== Methionine (entries 1 to 292 of 878) ==

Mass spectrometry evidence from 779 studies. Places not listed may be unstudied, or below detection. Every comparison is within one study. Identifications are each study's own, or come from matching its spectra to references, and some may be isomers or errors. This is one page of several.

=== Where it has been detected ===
blood plasma (Homo sapiens) — 77 studies
blood serum (Homo sapiens) — 44 studies
blood serum (Mus musculus) — 41 studies
liver (Mus musculus) — 41 studies
blood plasma (Mus musculus) — 30 studies
feces (Mus musculus) — 28 studies
heart (Mus musculus) — 19 studies
feces (Homo sapiens) — 17 studies
urine (Homo sapiens) — 15 studies
kidney (Mus musculus) — 13 studies
cultured cells (Escherichia coli) — 12 studies
lung (Mus musculus) — 11 studies
skeletal muscle (Mus musculus) — 11 studies
cecal contents (Mus musculus) — 11 studies
infected red blood cells (Plasmodium falciparum with Homo sapiens) — 11 studies
brain (Mus musculus) — 9 studies
blood plasma (Rattus norvegicus) — 9 studies
gastrocnemius muscle (Mus musculus) — 8 studies
liver (Rattus norvegicus) — 8 studies
K562 cells (Homo sapiens) — 7 studies
bone marrow-derived macrophages (Mus musculus) — 7 studies
red blood cells (Homo sapiens) — 6 studies
cerebrospinal fluid (Homo sapiens) — 6 studies
liver (Homo sapiens) — 6 studies
MCF-7 cells (Homo sapiens) — 6 studies
cerebrospinal fluid (Mus musculus) — 6 studies
cultured cells (Saccharomyces cerevisiae) — 6 studies
stool (Homo sapiens) — 5 studies
MDA-MB-231 cells (Homo sapiens) — 5 studies
A549 cells (Homo sapiens) — 5 studies
spleen (Mus musculus) — 5 studies
cecum (Mus musculus) — 5 studies
CD8 T cells (Mus musculus) — 5 studies
urine (Mus musculus) — 5 studies
hippocampus (Mus musculus) — 5 studies
feces (microbial community with Mus musculus) — 5 studies
feces (microbial community with Homo sapiens) — 5 studies
blood (Homo sapiens) — 4 studies
left ventricle (Homo sapiens) — 4 studies
retina (Mus musculus) — 4 studies
blood serum (Rattus norvegicus) — 4 studies
hippocampus (Rattus norvegicus) — 4 studies
skeletal muscle (Bos taurus) — 3 studies
whole body (Drosophila melanogaster) — 3 studies
breast milk (Homo sapiens) — 3 studies
skeletal muscle (Homo sapiens) — 3 studies
U2OS cells (Homo sapiens) — 3 studies
HEK293T cells (Homo sapiens) — 3 studies
HEK293 cells (Homo sapiens) — 3 studies
cultured cells (Komagataella phaffii) — 3 studies
leaf (Lactuca sativa) — 3 studies
fetal brain (Mus musculus) — 3 studies
bronchoalveolar lavage fluid (Mus musculus) — 3 studies
brown adipose tissue (Mus musculus) — 3 studies
colon (Mus musculus) — 3 studies
small intestine (Mus musculus) — 3 studies
quadriceps muscle (Mus musculus) — 3 studies
cortex (Mus musculus) — 3 studies
feces (Rattus norvegicus) — 3 studies
cultured cells (Streptococcus mutans) — 3 studies
cultured cells (Synechococcus elongatus) — 3 studies
shoot (Arabidopsis thaliana) — 2 studies
seedling (Arabidopsis thaliana) — 2 studies
whole plant (Arabidopsis thaliana) — 2 studies
leaf (Arabidopsis thaliana) — 2 studies
root (Arabidopsis thaliana) — 2 studies
uterine fluid (Bos taurus) — 2 studies
L1 larva (Caenorhabditis elegans) — 2 studies
blood serum (Canis lupus familiaris) — 2 studies
larva (Danio rerio) — 2 studies
liver (Danio rerio) — 2 studies
head (Drosophila melanogaster) — 2 studies
cultured cells (Fusobacterium nucleatum) — 2 studies
breast cancer cell lines (Homo sapiens) — 2 studies
kidney cancer cell lines (Homo sapiens) — 2 studies
liver cancer cell lines (Homo sapiens) — 2 studies
prostate cancer cell lines (Homo sapiens) — 2 studies
sputum (Homo sapiens) — 2 studies
pancreas (Homo sapiens) — 2 studies
MDA-MB-468 cells (Homo sapiens) — 2 studies
AML cell lines (Homo sapiens) — 2 studies
saliva (Homo sapiens) — 2 studies
vitreous humor (Homo sapiens) — 2 studies
fibroblasts (Homo sapiens) — 2 studies
pluripotent stem cells (Homo sapiens) — 2 studies
induced neurons (Homo sapiens) — 2 studies
PC-3 cells (Homo sapiens) — 2 studies
multiple myeloma cells (Homo sapiens) — 2 studies
platelets (Homo sapiens) — 2 studies
CAR T cells (Homo sapiens) — 2 studies
HT-1080 cells (Homo sapiens) — 2 studies
xenograft tumor (Homo sapiens with Mus musculus) — 2 studies
A375 cells (Homo sapiens) — 2 studies
right ventricle (Homo sapiens) — 2 studies
cerebellum (Homo sapiens) — 2 studies
SEM cells (Homo sapiens) — 2 studies
embryo (Hordeum vulgare) — 2 studies
cecal contents (Mesocricetus auratus) — 2 studies
tumor interstitial fluid (Mus musculus) — 2 studies
esophagus (Mus musculus) — 2 studies
placenta (Mus musculus) — 2 studies
maternal and fetal samples (Mus musculus) — 2 studies
duodenum (Mus musculus) — 2 studies
bone marrow (Mus musculus) — 2 studies
soleus muscle (Mus musculus) — 2 studies
blood (Mus musculus) — 2 studies
small intestine contents (Mus musculus) — 2 studies
cecal contents (Mus musculus with Clostridium sporogenes) — 2 studies
feces (Mus musculus with Clostridium sporogenes) — 2 studies
urine (Mus musculus with Clostridium sporogenes) — 2 studies
heart ventricle (Mus musculus) — 2 studies
CD4+ T cells (Mus musculus) — 2 studies
peritoneal macrophages (Mus musculus) — 2 studies
cerebral cortex (Mus musculus) — 2 studies
colon contents (Mus musculus) — 2 studies
frontal cortex (Mus musculus) — 2 studies
leaf (Oryza sativa) — 2 studies
hypothalamus (Rattus norvegicus) — 2 studies
heart (Rattus norvegicus) — 2 studies
right ventricle (Rattus norvegicus) — 2 studies
lung (Rattus norvegicus) — 2 studies
cultured cells (Salmonella enterica) — 2 studies
cultured cells (Staphylococcus aureus) — 2 studies
kernel (Zea mays) — 2 studies
leaf (Zea mays) — 2 studies
sea ice (microbial community) — 2 studies
seawater (microbial community) — 2 studies
cultured cells (Acinetobacter johnsonii) — 1 study
cultured cells (Acinetobacter radioresistens) — 1 study
eggs (Aedes albopictus) — 1 study
onion (Allium cepa) — 1 study
edible part (Allium cepa) — 1 study
several tissues (Allium macrostemon) — 1 study
edible part (Allium sativum) — 1 study
whole animal (Aphaenogaster picea) — 1 study
whole body (Apis mellifera) — 1 study
gut (Apis mellifera) — 1 study
brain (Apis mellifera) — 1 study
inflorescence (Arabidopsis thaliana) — 1 study
plant tissue (Astragalus membranaceus) — 1 study
cultured cells (Auxenochlorella protothecoides) — 1 study
merozoites (Babesia divergens) — 1 study
cultured cells (Bacillus subtilis) — 1 study
cultured cells (Bacteria) — 1 study
cultured cells (Bacteroides fragilis) — 1 study
cultured cells (Bacteroides thetaiotaomicron) — 1 study
cultured cells (Beauveria bassiana) — 1 study
edible part (Beta vulgaris) — 1 study
plant tissue (Bletilla striata) — 1 study
beef (Bos taurus) — 1 study
blood serum (Bos taurus) — 1 study
blood plasma (Bos taurus) — 1 study
hypocotyl explant (Brassica napus) — 1 study
root (Brassica napus with Plasmodiophora brassicae) — 1 study
seedling (Brassica napus with Plasmodiophora brassicae) — 1 study
whole animal (Caenorhabditis elegans) — 1 study
cultured cells (Candida albicans) — 1 study
duodenum (Canis lupus familiaris) — 1 study
ileum (Canis lupus familiaris) — 1 study
MDCK cells (Canis lupus familiaris) — 1 study
blood plasma (Canis lupus familiaris) — 1 study
feces (Canis lupus familiaris) — 1 study
blood plasma (Capra hircus) — 1 study
milk (Capra hircus) — 1 study
edible part (Capsicum annuum) — 1 study
plant tissue (Causonis japonica) — 1 study
whole larvae (Centroptilum triangulifer) — 1 study
protonema (Ceratodon purpureus) — 1 study
edible part (Cicer arietinum) — 1 study
several tissues (Coriandrum sativum) — 1 study
mother bulb (Corydalis yanhusuo) — 1 study
son bulb (Corydalis yanhusuo) — 1 study
root (Cynodon transvaalensis with Belonolaimus longicaudatus) — 1 study
plant tissue (Cyperus rotundus) — 1 study
embryo (Danio rerio) — 1 study
brain (Danio rerio) — 1 study
eye (Danio rerio) — 1 study
fin (Danio rerio) — 1 study
heart (Danio rerio) — 1 study
intestine (Danio rerio) — 1 study
muscle (Danio rerio) — 1 study
blood serum (Danio rerio) — 1 study
algal tissue (Dasysiphonia japonica) — 1 study
edible part (Daucus carota) — 1 study
larva (Drosophila melanogaster) — 1 study
whole body (Drosophila pseudoobscura) — 1 study
whole body (Drosophila sechellia) — 1 study
whole body (Drosophila simulans) — 1 study
larva (Duponchelia fovealis with Beauveria bassiana) — 1 study
cultured cells (Eggerthella lenta) — 1 study
fruit (Eriobotrya japonica) — 1 study
feces (Felis catus) — 1 study
edible part (Fragaria x ananassa) — 1 study
fruit (Fragaria x ananassa) — 1 study
cultured cells (Fragilariopsis cylindrus) — 1 study
plant tissue (Ginkgo biloba) — 1 study
edible part (Glycine max) — 1 study
cultured cells (Haemophilus influenzae) — 1 study
plant tissue (Hemerocallis fulva) — 1 study
latex (Hevea brasiliensis) — 1 study
autonomic ganglia cancer cell lines (Homo sapiens) — 1 study
biliary tract cancer cell lines (Homo sapiens) — 1 study
bone cancer cell lines (Homo sapiens) — 1 study
central nervous system cancer cell lines (Homo sapiens) — 1 study
endometrium cancer cell lines (Homo sapiens) — 1 study
haematopoietic and lymphoid cancer cell lines (Homo sapiens) — 1 study
large intestine cancer cell lines (Homo sapiens) — 1 study
lung cancer cell lines (Homo sapiens) — 1 study
esophagus cancer cell lines (Homo sapiens) — 1 study
ovary cancer cell lines (Homo sapiens) — 1 study
pancreas cancer cell lines (Homo sapiens) — 1 study
pleura cancer cell lines (Homo sapiens) — 1 study
salivary gland cancer cell lines (Homo sapiens) — 1 study
skin cancer cell lines (Homo sapiens) — 1 study
soft tissue cancer cell lines (Homo sapiens) — 1 study
stomach cancer cell lines (Homo sapiens) — 1 study
thyroid cancer cells (Homo sapiens) — 1 study
upper aerodigestive tract cancer cell lines (Homo sapiens) — 1 study
urinary tract cancer cells (Homo sapiens) — 1 study
infant stool (Homo sapiens) — 1 study
PLC cells (Homo sapiens) — 1 study
tibia (Homo sapiens) — 1 study
peripheral blood myeloid cells (Homo sapiens) — 1 study
tumor-infiltrating myeloid cells (Homo sapiens) — 1 study
SNU-668 cells (Homo sapiens) — 1 study
natural killer cells (Homo sapiens) — 1 study
milk (Homo sapiens) — 1 study
scalp (Homo sapiens) — 1 study
Jurkat cells (Homo sapiens) — 1 study
glioblastoma stem cells (Homo sapiens) — 1 study
keratinocytes (Homo sapiens) — 1 study
melanoma cells (Homo sapiens) — 1 study
pancreatic cyst fluid (Homo sapiens) — 1 study
BeWo cells (Homo sapiens) — 1 study
prostate (Homo sapiens) — 1 study
bone marrow plasma (Homo sapiens) — 1 study
muscle (Homo sapiens) — 1 study
HT-29 cells (Homo sapiens) — 1 study
HepG2 cells (Homo sapiens) — 1 study
B-cell ALL cell lines (Homo sapiens) — 1 study
B-cell lymphoma cell lines (Homo sapiens) — 1 study
CML cell lines (Homo sapiens) — 1 study
Ewing sarcoma cell lines (Homo sapiens) — 1 study
T-cell ALL cell lines (Homo sapiens) — 1 study
T-cell lymphoma cell lines (Homo sapiens) — 1 study
bile duct cancer cell lines (Homo sapiens) — 1 study
chondrosarcoma cell lines (Homo sapiens) — 1 study
colorectal cancer cell lines (Homo sapiens) — 1 study
endometrial cancer cell lines (Homo sapiens) — 1 study
esophageal cancer cell lines (Homo sapiens) — 1 study
giant cell tumor cells (Homo sapiens) — 1 study
glioma cells (Homo sapiens) — 1 study
other leukemia cell lines (Homo sapiens) — 1 study
NSCLC cell lines (Homo sapiens) — 1 study
small cell lung cancer cells (Homo sapiens) — 1 study
Burkitt lymphoma cell lines (Homo sapiens) — 1 study
diffuse large B-cell lymphoma cell lines (Homo sapiens) — 1 study
Hodgkin lymphoma cell lines (Homo sapiens) — 1 study
medulloblastoma cell lines (Homo sapiens) — 1 study
melanoma cell lines (Homo sapiens) — 1 study
mesothelioma cell lines (Homo sapiens) — 1 study
neuroblastoma cell lines (Homo sapiens) — 1 study
osteosarcoma cell lines (Homo sapiens) — 1 study
ovarian cancer cell lines (Homo sapiens) — 1 study
pancreatic cancer cell lines (Homo sapiens) — 1 study
skin fibroblasts (Homo sapiens) — 1 study
foreskin (Homo sapiens) — 1 study
HTR-8/SVneo cells (Homo sapiens) — 1 study
blood serum (Homo sapiens with Plasmodium falciparum) — 1 study
OVCAR-8 cells (Homo sapiens) — 1 study
NCI/ADR-RES cells (Homo sapiens) — 1 study
jejunum lumen (Homo sapiens) — 1 study
8988T cells (Homo sapiens) — 1 study
melanoma xenograft tumor (Homo sapiens with Mus musculus) — 1 study
blood platelets (Homo sapiens) — 1 study
induced pluripotent stem cells (Homo sapiens) — 1 study
lung progenitor cells (Homo sapiens) — 1 study
HaCaT cells (Homo sapiens) — 1 study
HK-2 cells (Homo sapiens) — 1 study
786-O cells (Homo sapiens) — 1 study
786-M1A cells (Homo sapiens) — 1 study
786-M2A cells (Homo sapiens) — 1 study
HOG cells (Homo sapiens) — 1 study
monocyte-derived macrophages (Homo sapiens) — 1 study
monocyte-derived macrophages (Homo sapiens with Leishmania donovani) — 1 study
midbrain organoids (Homo sapiens) — 1 study
intestinal lumen (Homo sapiens) — 1 study
neutrophils (Homo sapiens) — 1 study
thyroid (Homo sapiens) — 1 study
hPSC-derived Schwann cells (Homo sapiens) — 1 study
fallopian tube epithelial cells (Homo sapiens) — 1 study
ovarian cancer cells (Homo sapiens) — 1 study